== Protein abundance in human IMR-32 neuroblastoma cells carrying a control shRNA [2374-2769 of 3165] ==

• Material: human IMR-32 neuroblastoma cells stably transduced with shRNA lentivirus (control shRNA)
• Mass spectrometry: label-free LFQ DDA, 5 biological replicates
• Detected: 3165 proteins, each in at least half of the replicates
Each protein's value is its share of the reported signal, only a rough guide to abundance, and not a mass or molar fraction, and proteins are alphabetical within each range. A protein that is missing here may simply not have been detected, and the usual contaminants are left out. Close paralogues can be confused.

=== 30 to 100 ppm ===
Cofactor required for Sp1 transcriptional activation subunit 6 (A0A1W2PRB8); Tight junction protein 2 (A0A2R8YDH4); AAR2; AATF; ABI2; ACACA; ACADSB; ACOT1/ACOT2; ACOT9; ACTR10; ACTR3B; ADGRG1; AK6; AK9; AKAP1; AKAP8L.
AKT3; ALDH5A1; ALKBH2; ALS2; ANKS1A; ANXA7; AP1M1; AP2S1; AP3D1; APLP2; AQR; ARFIP1; ARHGEF7; ARIH2; ARMC1; ARMC6.
ARMT1; ARRB2; ASH2L; ATG3; ATG4B; ATG5; ATL2; ATP6V1C1; ATP6V1F; ATPAF1; BACC1; BAZ1A; BCL2L13; BIRC6; BMS1; BPTF.
BRAP; BRD3; C8orf82; CACNA2D1; CAPN2; CASTOR2; CBX8; CCDC12; CCDC50; CCDC51; CCNK; CDC7; CDK11B; CDK5; CDK9; CDKN2AIPNL.
CELF3; CFAP20; CGGBP1; CHAF1B; CHD1L; CHID1; CHRNA3; CIP2A; CLPB; CLPTM1L; CMAS; CMSS1; CMTR1; CNNM2; CNOT2; CNP.
COLGALT1; COQ9; CPD; CPNE1; CPOX; CPSF2; CPSF4; CPT1A; CSK; CSNK1A1; CSNK1E; CSTF2T; CTIF; CUX1; CWF19L1; CYB5R1.
DBR1; DBT; DCAF1; DCUN1D1; DDR2; DDX24; DDX50; DHX16; DHX37; DHX8; DNAJC19; DNAJC5; DNMT3A; DNTTIP2; DPH5; DPP7.
DYNC1LI1; EEA1; EED; EHMT2; EIF2AK2; EIF2B4; EMC1; EMC2; EPB41L3; EXOSC1; EXOSC10; EXOSC4; EXOSC6; FADS1; FAM98A; FASTKD2.
FDXR; FKBP7; FLOT2; FNTA; FSD1L; FTO; GABARAPL2; GAL; GATAD2A; GCLC; GLA; GLB1; GLRX; GLYR1; GMNN; GNA13.
GNPAT; GNPNAT1; GPATCH4; GPD1L; GPSM1; GPT2; GRIPAP1; GRK3; GSK3A; GSTZ1; GTPBP10; HEXB; HIKESHI; HINT3; HM13; HMGN2.
HSPBP1; HTATSF1; HTT; IDH3B; IGFBP2; IMP3; INTS4; IPO11; IPO8; KAT7; KDM3B; KIF11; KIF22; KTI12; KYAT3; LAMP2.
LANCL2; LIG1; LRRC47; LSM12; LZIC; MAN2B1; MAP2K1; MAP7D1; MAPK14; MAPK8IP3; MARK2; MAX; MED4; MEPCE; METTL3; MGST3.
MINPP1; MMAB; MMGT1; MMS19; MORF4L2; MPP2; MRPL1; MRPL22; MRPL23; MRPL28; MRPL50; MRPL54; MRPS18A; MRPS22; MRPS24; MRPS25.
MRPS27; MRPS34; MRPS5; MRPS6; MRRF; MSTO1; MTR; MYH14; MYO18B; MYO5A; NCAPH; NDC1; NDRG3; NDUFB6; NELFE; NHEJ1.
NHLRC2; NLE1; NOL10; NOL11; NOL9; NOP14; NOP16; NOP53; NSD2; NSDHL; NTPCR; NUDT9; NUFIP2; NUP153; NUP155; NUP58.
ORC6; OSBPL1A; OSBPL9; PALS2; PBX1; PCCA; PDCL3; PDLIM1; PDXK; PEF1; PELO; PGP; PHIP; PIGT; PLBD2; PLPBP.
PLXNB2; PM20D2; PMVK; PNO1; POFUT1; POGLUT1; POLA2; POLD2; POLR2I; POLR3C; POMK; POU2F1/POU2F2; PPM1E; PPP1R10; PPP1R12A; PPP2R5C.
PPP6R3; PPWD1; PRC1; PRCP; PREPL; PRPS2; PRSS12; PRTFDC1; PTGFRN; QNG1; RAB23; RAB3GAP2; RAB8B; RBM34; RBMXL1; RCL1.
RCOR1; REEP5; RHOB; RHOT2; RIOK1; RMDN1; RNF114; RNF20; RNF40; RNGTT; RNPEP; RPAP3; RPIA; RPRD2; RRP1; RSRC2.
SAR1B; SARM1; SCO1; SCRIB; SDHB; SEPTIN5; SEPTIN8; SETD3; SEZ6L2; SH3BGRL2; SLC25A1; SLC25A12; SLC35A4; SLX9; SMAD2/SMAD3; SMAD9.
SMG9; SMYD3; SNAPIN; SPCS2; SPG21; SQLE; SREK1; SRFBP1; SRP19; SRPK2; STRN3; STRN4; STUB1; STX18; STX1A; SUGP2.
SV2A; SYAP1; SYDE1; SYDE2; TARS2; TBP/TBPL2; TBPL1; TDP1; TEAD1; TERF2; TESC; TFIP11; THOC1; THOC2; THOC7; THYN1.
TMEM167A; TMEM41A; TMEM70; TMEM9; TMX4; TOGARAM1; TPM1; TRIR; TRRAP; TTC5; UBE2A; UBE3A; UBL4A; UBLCP1; UCK2; UFSP2.
UNC45A; URB2; USP10; USP13; USP48; UTP20; VGF; VPS26B; VWA8; WAC; WASHC5; WDFY1; WDR18; WIZ; XAB2; YBEY.
ZC3H11A; ZC3H14; ZC3H18; ZCCHC3; ZFP91; ZIC5; ZMYM2; ZNF362; ZNF532; ZNF787; ZNRD2; ZW10.